Title: Sus scrofa FGFR1 (Fibroblast growth factor receptor) [K7GQJ1]

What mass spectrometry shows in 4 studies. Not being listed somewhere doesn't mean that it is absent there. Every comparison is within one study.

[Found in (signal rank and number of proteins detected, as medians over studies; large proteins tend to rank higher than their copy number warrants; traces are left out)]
granulosa cells — no. 360 of 3100 (1 study)
cerebrospinal fluid — no. 330 of 740 (1 study)
blood plasma — no. 490 of 1000 (1 study)
anterior pituitary cells — no. 4400 of 6400 (1 study)